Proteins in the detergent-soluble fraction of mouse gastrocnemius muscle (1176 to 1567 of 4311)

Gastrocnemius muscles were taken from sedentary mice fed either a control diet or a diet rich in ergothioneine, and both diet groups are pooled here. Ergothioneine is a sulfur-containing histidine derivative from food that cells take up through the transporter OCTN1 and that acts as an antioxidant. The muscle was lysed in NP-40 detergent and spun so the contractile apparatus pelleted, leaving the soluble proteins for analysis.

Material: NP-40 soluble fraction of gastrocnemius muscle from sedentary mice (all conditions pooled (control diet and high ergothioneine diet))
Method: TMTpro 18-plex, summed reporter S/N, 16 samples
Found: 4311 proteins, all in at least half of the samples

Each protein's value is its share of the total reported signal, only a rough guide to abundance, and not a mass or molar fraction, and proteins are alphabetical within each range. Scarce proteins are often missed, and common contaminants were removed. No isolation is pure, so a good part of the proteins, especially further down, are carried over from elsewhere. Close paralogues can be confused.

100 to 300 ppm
Alanyl-tRNA editing protein Aarsd1 (Aarsd1): annotated in: cytoplasm; Iron-sulfur clusters transporter ABCB7, mitochondrial (Abcb7): annotated in: mitochondrion; ATP-binding cassette sub-family D member 2 (Abcd2): annotated in: peroxisome; Acyl-Coenzyme A dehydrogenase family, member 12 (Acad12); Isobutyryl-CoA dehydrogenase, mitochondrial (Acad8): annotated in: mitochondrion; Acyl-coenzyme A thioesterase 13 (Acot13): annotated in: cytoplasm and cytosol; Cytosolic acyl coenzyme A thioester hydrolase (Acot7): annotated in: cytoplasm and cytosol; Acetyl-coenzyme A synthetase, cytoplasmic (Acss2): annotated in: cytoplasm and cytosol; Actin, alpha skeletal muscle (Acta1): annotated in: cytoplasm and cytoskeleton; Actin, cytoplasmic 2 (Actg1): annotated in: cytoplasm and cytoskeleton; Actin-related protein 3 (Actr3): annotated in: cytoplasm and cytoskeleton; Aminoacylase-1 (Acy1); Adenylate cyclase type 9 (Adcy9): annotated in: cell membrane; Inactive ADP-ribosyltransferase ARH2 (Adprhl1): annotated in: cytoplasm and myofibril; 1-acyl-sn-glycerol-3-phosphate acyltransferase (Agpat1); Putative adenosylhomocysteinase 3 (Ahcyl2): annotated in: cytoplasm and microsome; Alpha-2-HS-glycoprotein (Ahsg): annotated in: secreted; 1,5-anhydro-D-fructose reductase (Akr1e2): annotated in: cytoplasm; Aflatoxin B1 aldehyde reductase member 2 (Akr7a2): annotated in: mitochondrion and Golgi; Cytosolic 10-formyltetrahydrofolate dehydrogenase (Aldh1l1): annotated in: cytoplasm and cytosol; AMP deaminase 3 (Ampd3); Amine oxidase [copper-containing] 3 (Aoc3): annotated in: cell membrane; AP-2 complex subunit mu (Ap2m1): annotated in: cell membrane and membrane; Rho guanine nucleotide exchange factor 10-like protein (Arhgef10l): annotated in: cytoplasm; ADP-ribosylation factor-like protein 3 (Arl3): annotated in: Golgi and cytoplasm; Armadillo repeat-containing protein 6 (Armc6); Actin-related protein 2/3 complex subunit 4 (Arpc4): annotated in: cytoplasm and cytoskeleton; Ankyrin repeat and SOCS box protein 14 (Asb14); Aspartyl/asparaginyl beta-hydroxylase (Asph): annotated in: endoplasmic reticulum and sarcoplasmic reticulum membrane.
Tether containing UBX domain for GLUT4 (Aspscr1): annotated in: endomembrane system and endoplasmic reticulum; Outer mitochondrial transmembrane helix translocase (Atad1): annotated in: mitochondrion and peroxisome; Atlastin-3 (Atl3): annotated in: endoplasmic reticulum; ATP synthase F(0) complex subunit j, mitochondrial (Atp5mj): annotated in: mitochondrion; ATP synthase F(0) complex subunit k, mitochondrial (Atp5mk): annotated in: mitochondrion; V-type proton ATPase subunit B, brain isoform (Atp6v1b2): annotated in: apical cell membrane and melanosome; BAG family molecular chaperone regulator 2 (Bag2); Large proline-rich protein BAG6 (Bag6): annotated in: cytoplasm and cytosol; B-cell receptor-associated protein 29 (Bcap29): annotated in: endoplasmic reticulum; Mitochondrial chaperone BCS1 (Bcs1l): annotated in: mitochondrion; UPF0696 protein C11orf68 homolog (Bles03); Vesicle transport protein SEC20 (Bnip1): annotated in: endoplasmic reticulum and mitochondrion; 3'(2'),5'-bisphosphate nucleotidase 1 (Bpnt1); Transcription factor BTF3 (Btf3): annotated in: cytoplasm and nucleus; Complement component C7 (C7): annotated in: secreted and target cell membrane; Calcium-binding protein 39-like (Cab39l); Calcyclin-binding protein (Cacybp): annotated in: nucleus and cytoplasm; Multifunctional protein CAD (Cad): annotated in: cytoplasm and nucleus; Caveolae-associated protein 3 (Cavin3): annotated in: cytoplasm and cytosol; 3-oxoacyl-[acyl-carrier-protein] reductase (Cbr4): annotated in: mitochondrion; Coiled-coil domain-containing protein 134 (Ccdc134): annotated in: endoplasmic reticulum and secreted; Coiled-coil domain-containing protein 25 (Ccdc25): annotated in: cell membrane and endomembrane system; Ubiquitin-conjugating enzyme E2 R1 (Cdc34): annotated in: cytoplasm and nucleus; Hsp90 co-chaperone Cdc37 (Cdc37): annotated in: cytoplasm; CUGBP Elav-like family member 1 (Celf1): annotated in: nucleus and cytoplasm; Cofilin-1 (Cfl1): annotated in: nucleus and cytoplasm; Rab proteins geranylgeranyltransferase component A 1 (Chm): annotated in: cytoplasm and cytosol; CDGSH iron-sulfur domain-containing protein 2 (Cisd2): annotated in: endoplasmic reticulum and mitochondrion; CLIP-associating protein 1 (Clasp1): annotated in: cytoplasm and cytoskeleton.
Chloride intracellular channel protein 4 (Clic4): annotated in: cytoplasm and cytoskeleton; ATP-dependent clpX-like chaperone, mitochondrial (Clpx): annotated in: mitochondrion; 2',3'-cyclic-nucleotide 3'-phosphodiesterase (Cnp): annotated in: membrane and melanosome; Protein cordon-bleu (Cobl): annotated in: cell membrane and cytoplasm; Coatomer subunit gamma-1 (Copg1): annotated in: cytoplasm and cytosol; COP9 signalosome complex subunit 7a (Cops7a): annotated in: cytoplasm and nucleus; Coronin-7 (Coro7): annotated in: Golgi and cytoplasmic vesicle; Carboxypeptidase E (Cpe): annotated in: cytoplasmic vesicle and secretory vesicle; Serine/threonine-protein phosphatase CPPED1 (Cpped1): annotated in: cytoplasm; Adapter molecule crk (Crk): annotated in: cytoplasm and cell membrane; Crk-like protein (Crkl); Catenin alpha-1 (Ctnna1): annotated in: cytoplasm and cytoskeleton; CTP synthase 1 (Ctps1): annotated in: cytoplasm and cytosol; Cytohesin-2 (Cyth2): annotated in: cell membrane and cytoplasm; Small ribosomal subunit protein mS29 (Dap3): annotated in: mitochondrion; DDB1- and CUL4-associated factor 6 (Dcaf6): annotated in: nucleus; DDB1- and CUL4-associated factor 8 (Dcaf8): annotated in: nucleus and cytoplasm; Dynactin subunit 3 (Dctn3): annotated in: cytoplasm and cytoskeleton; DCN1-like protein 1 (Dcun1d1): annotated in: nucleus and cytoplasm; Putative hydrolase DDAH2 (Ddah2): annotated in: cytoplasm and mitochondrion; Dihydroorotate dehydrogenase (quinone), mitochondrial (Dhodh): annotated in: mitochondrion; Dehydrogenase/reductase SDR family member 1 (Dhrs1): annotated in: endoplasmic reticulum; Dehydrogenase/reductase SDR family member 11 (Dhrs11): annotated in: secreted; Dehydrogenase/reductase SDR family member 7 (Dhrs7): annotated in: endoplasmic reticulum; DnaJ homolog subfamily C member 3 (Dnajc3): annotated in: endoplasmic reticulum; Dihydropyrimidinase-related protein 3 (Dpysl3); Dual specificity protein phosphatase 23 (Dusp23): annotated in: cytoplasm and cytosol; Dual specificity phosphatase 29 (Dusp29): annotated in: cytoplasm and nucleus; 116 kDa U5 small nuclear ribonucleoprotein component (Eftud2): annotated in: nucleus.
EH domain-containing protein 3 (Ehd3): annotated in: recycling endosome membrane and cell membrane; Eukaryotic translation initiation factor 2A (Eif2a); Eukaryotic translation initiation factor 3 subunit D (Eif3d): annotated in: cytoplasm; Eukaryotic translation initiation factor 3 subunit F (Eif3f): annotated in: cytoplasm; Eukaryotic translation initiation factor 3 subunit K (Eif3k): annotated in: nucleus and cytoplasm; Elongator complex protein 1 (Elp1): annotated in: cytoplasm and nucleus; Echinoderm microtubule-associated protein-like 2 (Eml2): annotated in: cytoplasm and cytoskeleton; Alpha-endosulfine (Ensa): annotated in: cytoplasm; Ectonucleoside triphosphate diphosphohydrolase 1 (Entpd1): annotated in: membrane and caveola; ELKS/Rab6-interacting/CAST family member 1 (Erc1): annotated in: cytoplasm and cytoskeleton; Endoplasmic reticulum resident protein 44 (Erp44): annotated in: endoplasmic reticulum; Exocyst complex component 8 (Exoc8): annotated in: cytoplasm and perinuclear region; Coagulation factor XIII A chain (F13a1): annotated in: cytoplasm and secreted; Prothrombin (F2); FAS-associated factor 1 (Faf1): annotated in: nucleus; Constitutive coactivator of PPAR-gamma-like protein 1 (FAM120A): annotated in: cytoplasm and cell membrane; Flavin-containing monooxygenase 1 (Fmo1): annotated in: endoplasmic reticulum; Fructosamine-3-kinase (Fn3k); Fibronectin type III and SPRY domain-containing protein 2 (Fsd2): annotated in: nucleus and sarcoplasmic reticulum; RNA-binding protein FXR1 (Fxr1): annotated in: cytoplasm and cytoplasmic ribonucleoprotein granule; Ras GTPase-activating protein-binding protein 1 (G3bp1): annotated in: cytoplasm and cytosol; Lysosomal alpha-glucosidase (Gaa): annotated in: lysosome; Golgi-specific brefeldin A-resistance guanine nucleotide exchange factor 1 (Gbf1): annotated in: Golgi and endoplasmic reticulum; Guanylate-binding protein 9 (Gbp9); Glutaryl-CoA dehydrogenase, mitochondrial (Gcdh): annotated in: mitochondrion; Glutamate--cysteine ligase catalytic subunit (Gclc); Glutamate--cysteine ligase regulatory subunit (Gclm); GTPase IMAP family member 4 (Gimap4): annotated in: cytoplasm and cytosol; Glia maturation factor beta (Gmfb).
Mannose-1-phosphate guanylyltransferase catalytic subunit beta (Gmppb): annotated in: cytoplasm; GMP reductase 1 (Gmpr); GMP reductase 2 (Gmpr2); Guanine nucleotide-binding protein G(i) subunit alpha-2 (Gnai2): annotated in: cytoplasm and cytoskeleton; Guanine nucleotide-binding protein G(q) subunit alpha (Gnaq): annotated in: cell membrane and Golgi; Dihydroxyacetone phosphate acyltransferase (Gnpat): annotated in: peroxisome; Glucosamine-6-phosphate deaminase 1 (Gnpda1): annotated in: cytoplasm; Golgin subfamily A member 4 (Golga4): annotated in: cytoplasm and Golgi; Phospholipid hydroperoxide glutathione peroxidase GPX4 (Gpx4): annotated in: mitochondrion and cytoplasm; G-rich sequence factor 1 (Grsf1): annotated in: mitochondrion; Glycogen synthase kinase-3 alpha (Gsk3a); Glycogen synthase kinase-3 beta (Gsk3b): annotated in: cytoplasm and nucleus; Glutathione synthetase (Gss); Glutathione S-transferase theta-1 (Gstt1): annotated in: cytoplasm and nucleus; H-2 class I histocompatibility antigen, D-B alpha chain (H2-D1): annotated in: membrane; Haloacid dehalogenase-like hydrolase domain-containing 5 (Hdhd5); Hydroxymethylglutaryl-CoA lyase, mitochondrial (Hmgcl): annotated in: mitochondrion and peroxisome; Heme oxygenase 2 (Hmox2): annotated in: microsome membrane and endoplasmic reticulum; Heterogeneous nuclear ribonucleoprotein A1 (Hnrnpa1): annotated in: nucleus and cytoplasm; Histidine-rich calcium-binding protein (Hrc); Histidine-rich glycoprotein (Hrg): annotated in: secreted; (3R)-3-hydroxyacyl-CoA dehydrogenase (Hsd17b8): annotated in: mitochondrion; Inactive hydroxysteroid dehydrogenase-like protein 1 (Hsdl1): annotated in: mitochondrion; Heat shock 70 kDa protein 4L (Hspa4l): annotated in: cytoplasm and nucleus; Heat shock protein beta-2 (Hspb2): annotated in: cytoplasm and nucleus; Heat shock protein beta-7 (Hspb7): annotated in: cytoplasm and nucleus; Hsp70-binding protein 1 (Hspbp1); Ig gamma-1 chain C region secreted form (Ighg1); Immunoglobulin heavy constant mu (Ighm): annotated in: secreted and cell membrane.
Immunity-related GTPase family M protein 3 (Igtp): annotated in: endoplasmic reticulum and cytoplasmic vesicle membrane; Inositol polyphosphate 1-phosphatase (Inpp1); Inositol polyphosphate-5-phosphatase A (Inpp5a): annotated in: cell membrane and cell projection; Insulin receptor (Insr): annotated in: cell membrane and recycling endosome membrane; Importin-9 (Ipo9): annotated in: cytoplasm and nucleus; Immunity-related GTPase family M protein 1 (Irgm1): annotated in: Golgi and cell membrane; Isochorismatase domain-containing protein 1 (Isoc1); IST1 homolog (Ist1): annotated in: cytoplasmic vesicle and cytoplasm; Integrin alpha-V (Itgav): annotated in: cell membrane and cell junction; Alpha-ketoglutarate dehydrogenase component 4 (Kgd4): annotated in: mitochondrion; Kinesin-like protein KIF1C (Kif1c): annotated in: cytoplasm and cytoskeleton; Kinesin light chain 1 (Klc1): annotated in: cell projection and growth cone; Importin subunit alpha-5 (Kpna1): annotated in: cytoplasm and nucleus; Importin subunit alpha-4 (Kpna3): annotated in: cytoplasm and nucleus; Importin subunit alpha-3 (Kpna4): annotated in: cytoplasm and nucleus; Kinase suppressor of Ras 1 (Ksr1): annotated in: cytoplasm and membrane; Laminin subunit beta-2 (Lamb2): annotated in: secreted and extracellular space; Lysosome-associated membrane glycoprotein 2 (Lamp2): annotated in: lysosome and endosome membrane; La-related protein 1 (Larp1): annotated in: cytoplasm and cytoplasmic granule; Plastin-2 (Lcp1): annotated in: cytoplasm and cytoskeleton; Hormone-sensitive lipase (Lipe): annotated in: cell membrane and membrane; Protein ERGIC-53 (Lman1): annotated in: endoplasmic reticulum and Golgi; Vesicular integral-membrane protein VIP36 (Lman2): annotated in: Golgi; Lipoprotein lipase (Lpl): annotated in: cell membrane and secreted; Leucine-rich repeat-containing protein 20 (Lrrc20); Leucine-rich repeat-containing protein 59 (Lrrc59): annotated in: microsome membrane and endoplasmic reticulum; Protein mago nashi homolog 2 (Magohb): annotated in: nucleus; m-AAA protease-interacting protein 1, mitochondrial (Maip1): annotated in: mitochondrion; Alpha-mannosidase 2x (Man2a2): annotated in: Golgi.
Microtubule-associated protein 1B (Map1b): annotated in: cytoplasm and cytoskeleton; Mitogen-activated protein kinase 1 (Mapk1): annotated in: cytoplasm and cytoskeleton; Mitogen-activated protein kinase 9 (Mapk9): annotated in: cytoplasm and nucleus; MAP kinase-activated protein kinase 3 (Mapkapk3): annotated in: nucleus and cytoplasm; Microtubule-associated protein RP/EB family member 1 (Mapre1): annotated in: cytoplasm and cytoskeleton; Myelin basic protein (Mbp): annotated in: myelin membrane and cytoplasm; Enoyl-[acyl-carrier-protein] reductase, mitochondrial (Mecr): annotated in: mitochondrion; LRP chaperone MESD (Mesd): annotated in: endoplasmic reticulum; Mitofusin-1 (Mfn1): annotated in: mitochondrion; Mitochondrial intermediate peptidase (Mipep): annotated in: mitochondrion; MAP kinase-interacting serine/threonine-protein kinase 1 (Mknk1); E3 ubiquitin-protein ligase makorin-2 (Mkrn2): annotated in: cytoplasm and nucleus; Mitochondrial pyruvate carrier (Mpc1); Methylthioribose-1-phosphate isomerase (Mri1): annotated in: cytoplasm and nucleus; Large ribosomal subunit protein uL11m (Mrpl11): annotated in: mitochondrion; Large ribosomal subunit protein uL13m (Mrpl13): annotated in: mitochondrion; Large ribosomal subunit protein uL15m (Mrpl15): annotated in: mitochondrion; Large ribosomal subunit protein uL3m (Mrpl3): annotated in: mitochondrion; Large ribosomal subunit protein mL39 (Mrpl39): annotated in: mitochondrion; Large ribosomal subunit protein mL46 (Mrpl46): annotated in: mitochondrion; Small ribosomal subunit protein mS31 (Mrps31): annotated in: mitochondrion; Small ribosomal subunit protein uS5m (Mrps5): annotated in: mitochondrion; ATP synthase F(0) complex subunit a (Mtatp6): annotated in: mitochondrion; Mitochondrial fission process protein 1 (Mtfp1): annotated in: mitochondrion; NADH-ubiquinone oxidoreductase chain 4 (Mtnd4): annotated in: mitochondrion; Mitochondrial transcription rescue factor 1 (Mtres1): annotated in: mitochondrion; Metaxin-1 (Mtx1): annotated in: mitochondrion; Myosin light chain 3 (Myl3); Myosin regulatory light polypeptide 9 (Myl9): annotated in: cytoplasm and cytoskeleton.
Myogenesis-regulating glycosidase (Myorg): annotated in: nucleus and endoplasmic reticulum; N-alpha-acetyltransferase 50 (Naa50): annotated in: cytoplasm and nucleus; NEDD8-activating enzyme E1 regulatory subunit (Nae1): annotated in: cell membrane; Nucleosome assembly protein 1-like 1 (Nap1l1): annotated in: nucleus and cytoplasm; Nicotinate phosphoribosyltransferase (Naprt): annotated in: cytoplasm and cytosol; Nck-associated protein 1 (Nckap1): annotated in: cell membrane and cell projection; NADH dehydrogenase [ubiquinone] 1 alpha subcomplex subunit 2 (Ndufa2): annotated in: mitochondrion; NADH dehydrogenase [ubiquinone] 1 alpha subcomplex subunit 3 (Ndufa3): annotated in: mitochondrion; Complex I intermediate-associated protein 30, mitochondrial (Ndufaf1): annotated in: mitochondrion; Protein arginine methyltransferase NDUFAF7, mitochondrial (Ndufaf7): annotated in: mitochondrion; NADH dehydrogenase [ubiquinone] flavoprotein 2, mitochondrial (Ndufv2): annotated in: mitochondrion; E3 ubiquitin-protein ligase NEDD4-like (Nedd4l): annotated in: cytoplasm and Golgi; Sialidase-2 (Neu2): annotated in: cytoplasm and cytosol; Cysteine desulfurase (Nfs1): annotated in: mitochondrion; Peptide-N(4)-(N-acetyl-beta-glucosaminyl)asparagine amidase (Ngly1): annotated in: cytoplasm; NIF3-like protein 1 (Nif3l1): annotated in: cytoplasm and nucleus; Neurolysin, mitochondrial (Nln): annotated in: mitochondrion and cytoplasm; Glycylpeptide N-tetradecanoyltransferase 1 (Nmt1): annotated in: cytoplasm and cytosol; Probable aminopeptidase NPEPL1 (Npepl1); GTPase NRas (Nras): annotated in: cell membrane and Golgi; Cytosolic 5'-nucleotidase 1A (Nt5c1a): annotated in: cytoplasm; Protein N-terminal asparagine amidohydrolase (Ntan1): annotated in: cytoplasm; NEDD8 ultimate buster 1 (Nub1): annotated in: nucleus; Nuclear migration protein nudC (Nudc): annotated in: cytoplasm and cytoskeleton; Bis(5'-nucleosyl)-tetraphosphatase [asymmetrical] (Nudt2); Nuclear mitotic apparatus protein 1 (Numa1): annotated in: nucleus and nucleoplasm; Nucleoporin 205 (Nup205); Mimecan (Ogn): annotated in: secreted and extracellular space; Optineurin (Optn): annotated in: cytoplasm and perinuclear region.
3-oxoacyl-[acyl-carrier-protein] synthase, mitochondrial (Oxsm): annotated in: mitochondrion; Serine/threonine-protein kinase PAK 2 (Pak2): annotated in: cytoplasm and nucleus; Protein mono-ADP-ribosyltransferase PARP3 (Parp3): annotated in: nucleus and chromosome; Poly(rC)-binding protein 1 (Pcbp1): annotated in: nucleus and cytoplasm; Phosphoenolpyruvate carboxykinase [GTP], mitochondrial (Pck2): annotated in: mitochondrion; Programmed cell death protein 10 (Pdcd10): annotated in: cytoplasm and Golgi; Programmed cell death protein 5 (Pdcd5); Programmed cell death protein 6 (Pdcd6): annotated in: endoplasmic reticulum and cytoplasmic vesicle; Phosducin-like protein 3 (Pdcl3): annotated in: cytoplasm and perinuclear region; PDZ and LIM domain protein 7 (Pdlim7): annotated in: cytoplasm and cytoskeleton; ATP-dependent 6-phosphofructokinase, liver type (Pfkl): annotated in: cytoplasm; Serine/threonine-protein phosphatase PGAM5, mitochondrial (Pgam5): annotated in: mitochondrion; 6-phosphogluconolactonase (Pgls): annotated in: cytoplasm; Phosphoacetylglucosamine mutase (Pgm3); Phosphatidylinositol-binding clathrin assembly protein (Picalm): annotated in: cell membrane and membrane; Phosphatidylinositol 5-phosphate 4-kinase type-2 beta (Pip4k2b): annotated in: endoplasmic reticulum and cell membrane; Phosphatidylinositol transfer protein beta isoform (Pitpnb): annotated in: Golgi and endoplasmic reticulum; Platelet-activating factor acetylhydrolase (Pla2g7): annotated in: secreted and extracellular space; 1-phosphatidylinositol 4,5-bisphosphate phosphodiesterase delta-1 (Plcd1); Inactive phospholipase C-like protein 2 (Plcl2): annotated in: cytoplasm; Perilipin-1 (Plin1): annotated in: endoplasmic reticulum and lipid droplet; Perilipin-3 (Plin3): annotated in: lipid droplet and endosome membrane; Perilipin-5 (Plin5): annotated in: lipid droplet and cytoplasm; Mitochondrial-processing peptidase subunit beta (Pmpcb): annotated in: mitochondrion; Purine nucleoside phosphorylase (Pnp): annotated in: cytoplasm; Popeye domain-containing protein 2 (Popdc2): annotated in: membrane and cell membrane; NADPH--cytochrome P450 reductase (Por): annotated in: endoplasmic reticulum; Protein phosphatase 1A (Ppm1a): annotated in: nucleus and cytoplasm; Serine/threonine-protein phosphatase 2A 65 kDa regulatory subunit A beta isoform (Ppp2r1b).
Serine/threonine-protein phosphatase 6 regulatory subunit 2 (Ppp6r2): annotated in: cytoplasm; Peroxiredoxin-4 (Prdx4): annotated in: cytoplasm and endoplasmic reticulum; Guanine nucleotide-exchange factor SEC12 (Preb): annotated in: endoplasmic reticulum and nucleus; 5'-AMP-activated protein kinase catalytic subunit alpha-1 (Prkaa1): annotated in: cytoplasm and nucleus; 5'-AMP-activated protein kinase subunit gamma-2 (Prkag2); Protein kinase C (Prkca); Protein PRRC1 (Prrc1): annotated in: Golgi and cytoplasm; Proteasome subunit alpha type-2 (Psma2): annotated in: cytoplasm and nucleus; Proteasome subunit beta type-2 (Psmb2): annotated in: cytoplasm and nucleus; Proteasome subunit beta type-4 (Psmb4): annotated in: cytoplasm and nucleus; 26S proteasome non-ATPase regulatory subunit 8 (Psmd8); Proteasome activator complex subunit 1 (Psme1); N-acetyltaurine hydrolase (Pter): annotated in: cytoplasm and cytosol; Prostaglandin reductase-3 (Ptgr3): annotated in: peroxisome; Poly(U)-binding-splicing factor PUF60 (Puf60): annotated in: nucleus; Paxillin (Pxn); Queuosine 5'-phosphate N-glycosylase/hydrolase (QNG1); Glutamyl-tRNA(Gln) amidotransferase subunit A, mitochondrial (Qrsl1): annotated in: mitochondrion; Ras-related protein Rab-11B (Rab11b): annotated in: recycling endosome membrane and cytoplasmic vesicle; Ras-related protein Rab-21 (Rab21): annotated in: endoplasmic reticulum and Golgi; Probable arginine--tRNA ligase, mitochondrial (Rars2): annotated in: mitochondrion; CapZ-interacting protein (Rcsd1); Retinol dehydrogenase 14 (Rdh14); Receptor expression-enhancing protein (Reep1); Oligoribonuclease, mitochondrial (Rexo2): annotated in: mitochondrion and cytoplasm; GTP-binding protein Rheb (Rheb): annotated in: endomembrane system and lysosome; 2-iminobutanoate/2-iminopropanoate deaminase (Rida): annotated in: cytoplasm and nucleus; E3 ubiquitin-protein ligase RNF114 (Rnf114): annotated in: cytoplasm and nucleus; Ribose-5-phosphate isomerase (Rpia).
Large ribosomal subunit protein uL1 (Rpl10a): annotated in: cytoplasm; Large ribosomal subunit protein uL5 (Rpl11): annotated in: nucleus and nucleolus; Large ribosomal subunit protein eL13 (Rpl13): annotated in: cytoplasm; Large ribosomal subunit protein eL28 (Rpl28): annotated in: cytoplasm; Large ribosomal subunit protein eL32 (Rpl32): annotated in: cytoplasm; Large ribosomal subunit protein eL33 (Rpl35a): annotated in: cytoplasm; Large ribosomal subunit protein uL3-like (Rpl3l); Large ribosomal subunit protein uL6 (Rpl9): annotated in: cytoplasm; Small ribosomal subunit protein uS11 (Rps14): annotated in: cytoplasm and nucleus; Small ribosomal subunit protein uS13 (Rps18): annotated in: cytoplasm; Small ribosomal subunit protein uS10 (Rps20): annotated in: cytoplasm; Small ribosomal subunit protein eS24 (Rps24): annotated in: cytoplasm and nucleus; Small ribosomal subunit protein eS8 (Rps8): annotated in: cytoplasm and membrane; Ras-related protein R-Ras (Rras): annotated in: cell membrane; Ribosome-binding protein 1 (Rrbp1): annotated in: endoplasmic reticulum; RUN and FYVE domain-containing protein 1 (Rufy1): annotated in: early endosome membrane; RuvB-like 1 (Ruvbl1): annotated in: nucleus and nucleoplasm; RuvB-like 2 (Ruvbl2): annotated in: nucleus and nucleoplasm; Myotubularin-related protein 5 (Sbf1): annotated in: cytoplasm and perinuclear region; Sec1 family domain-containing protein 1 (Scfd1): annotated in: cytoplasm and endoplasmic reticulum; Sodium channel regulatory subunit beta-4 (Scn4b): annotated in: cell membrane; Protein SCO1 homolog, mitochondrial (Sco1): annotated in: mitochondrion; Succinate dehydrogenase [ubiquinone] cytochrome b small subunit, mitochondrial (Sdhd): annotated in: mitochondrion; Translocation protein SEC63 homolog (Sec63): annotated in: endoplasmic reticulum; Selenide, water dikinase 2 (Sephs2); O-phosphoseryl-tRNA(Sec) selenium transferase (Sepsecs): annotated in: cytoplasm; Septin-6 (Septin6): annotated in: cytoplasm and cytoskeleton; Septin-7 (Septin7): annotated in: cytoplasm and chromosome; Leukocyte elastase inhibitor A (Serpinb1a): annotated in: secreted and cytoplasm.
Heparin cofactor 2 (Serpind1); Pigment epithelium-derived factor (Serpinf1): annotated in: secreted and melanosome; Alpha-2-antiplasmin (Serpinf2): annotated in: secreted; Plasma protease C1 inhibitor (Serping1): annotated in: secreted; Serpin H1 (Serpinh1): annotated in: endoplasmic reticulum; Delta-sarcoglycan (Sgcd): annotated in: cell membrane and sarcolemma; Gamma-sarcoglycan (Sgcg): annotated in: cell membrane and sarcolemma; SH3 domain-binding glutamic acid-rich protein (Sh3bgr); Endophilin-B2 (Sh3glb2): annotated in: cytoplasm; Amino acid transporter heavy chain SLC3A2 (Slc3a2): annotated in: apical cell membrane and cell membrane; Sarcolemmal membrane-associated protein (Slmap): annotated in: cell membrane and sarcolemma; Smoothelin (Smtn): annotated in: cytoplasm and cytoskeleton; Gamma-synuclein (Sncg): annotated in: cytoplasm and perinuclear region; Sorting nexin-3 (Snx3): annotated in: early endosome and cytoplasmic vesicle; Sorting nexin-5 (Snx5): annotated in: endosome and early endosome; Sorting nexin-9 (Snx9): annotated in: cytoplasmic vesicle membrane and cell membrane; Spartin (Spart): annotated in: cytoplasm and midbody; Spectrin alpha chain, erythrocytic 1 (Spta1): annotated in: cytoplasm and cytoskeleton; Signal recognition particle subunit SRP72 (Srp72); Serine/arginine-rich splicing factor 3 (Srsf3): annotated in: nucleus and cytoplasm; Lupus La protein homolog (Ssb): annotated in: nucleus; Type 2 lactosamine alpha-2,3-sialyltransferase (St3gal6): annotated in: Golgi; Metalloreductase STEAP3 (Steap3); Serine/threonine-protein kinase 38 (Stk38): annotated in: nucleus and cytoplasm; Serine/threonine-protein kinase 38-like (Stk38l): annotated in: cytoplasm and cytoskeleton; Striatin-3 (Strn3); Syntaxin-binding protein 3 (Stxbp3): annotated in: cytoplasm and cytosol; SUN domain-containing protein 2 (Sun2): annotated in: nucleus and endosome membrane; Synaptopodin (Synpo): annotated in: cytoplasm and cytoskeleton.
Synaptophysin-like protein 1 (Sypl1): annotated in: cytoplasmic vesicle membrane and melanosome; Transgelin-2 (Tagln2); Transmembrane anterior posterior transformation protein 1 (Tapt1): annotated in: cytoplasm and cytoskeleton; TAR DNA-binding protein 43 (Tardbp): annotated in: nucleus and cytoplasm; TBC1 domain family member 9B (Tbc1d9b): annotated in: membrane; Tubulin-specific chaperone D (Tbcd): annotated in: cell junction and tight junction; Protein-glutamine gamma-glutamyltransferase 2 (Tgm2): annotated in: cytoplasm and cytosol; Mitochondrial import inner membrane translocase subunit TIM50 (Timm50): annotated in: mitochondrion; Transmembrane emp24 domain-containing protein 10 (Tmed10): annotated in: endoplasmic reticulum and Golgi; Transmembrane protein 11, mitochondrial (Tmem11): annotated in: mitochondrion; Transmembrane protein 43 (Tmem43): annotated in: endoplasmic reticulum and nucleus; Transmembrane protein 65 (Tmem65): annotated in: cell membrane and mitochondrion; Lamina-associated polypeptide 2, isoforms alpha/zeta (Tmpo): annotated in: nucleus and chromosome; Transportin-2 (Tnpo2): annotated in: cytoplasm and nucleus; TOM1-like protein 2 (Tom1l2); Mitochondrial import receptor subunit TOM34 (Tomm34): annotated in: cytoplasm and mitochondrion; Torsin-1A-interacting protein 1 (Tor1aip1): annotated in: nucleus; Tumor protein D54 (Tpd52l2); Transcription intermediary factor 1-beta (Trim28): annotated in: nucleus; CCA tRNA nucleotidyltransferase 1, mitochondrial (Trnt1): annotated in: mitochondrion and cytoplasm; Translin (Tsn): annotated in: cytoplasm and nucleus; Translin-associated protein X (Tsnax): annotated in: cytoplasm and perinuclear region; Tubulin--tyrosine ligase-like protein 12 (Ttll12): annotated in: cytoplasm and midbody; Thioredoxin domain-containing protein 5 (Txndc5): annotated in: endoplasmic reticulum; UDP-N-acetylhexosamine pyrophosphorylase (Uap1): annotated in: cytoplasm and cytosol; Ubiquitin-like modifier-activating enzyme 5 (Uba5): annotated in: cytoplasm and nucleus; Ubiquitin-associated domain-containing protein 1 (Ubac1): annotated in: cytoplasm; Ubiquitin-associated protein 2-like (Ubap2l): annotated in: nucleus and chromosome; NEDD8-conjugating enzyme Ubc12 (Ube2m).
Ubiquitin-conjugating enzyme E2 R2 (Ube2r2); E3 ubiquitin-protein ligase UBR3 (Ubr3): annotated in: membrane; UBX domain-containing protein 1 (Ubxn1): annotated in: cytoplasm; Ubiquitin carboxyl-terminal hydrolase isozyme L1 (Uchl1): annotated in: cytoplasm and endoplasmic reticulum; Ubiquitin carboxyl-terminal hydrolase isozyme L5 (Uchl5): annotated in: cytoplasm and nucleus; Putative mitochondrial transporter UCP3 (Ucp3): annotated in: mitochondrion; Ufm1-specific protease 2 (Ufsp2): annotated in: endoplasmic reticulum and cytoplasm; Cytochrome b-c1 complex subunit 9 (Uqcr10): annotated in: mitochondrion; Vacuolar protein sorting-associated protein 26A (Vps26a): annotated in: cytoplasm and endosome membrane; Vacuolar protein sorting-associated protein 26B (Vps26b): annotated in: cytoplasm and membrane; Vacuolar protein-sorting-associated protein 36 (Vps36): annotated in: cytoplasm and endosome; Vacuolar protein sorting-associated protein 4A (Vps4a): annotated in: late endosome membrane and midbody; Serine/threonine-protein kinase WNK1 (Wnk1): annotated in: cytoplasm and nucleus; Exportin-T (Xpot): annotated in: nucleus and cytoplasm; 14-3-3 protein beta/alpha (Ywhab): annotated in: cytoplasm and melanosome.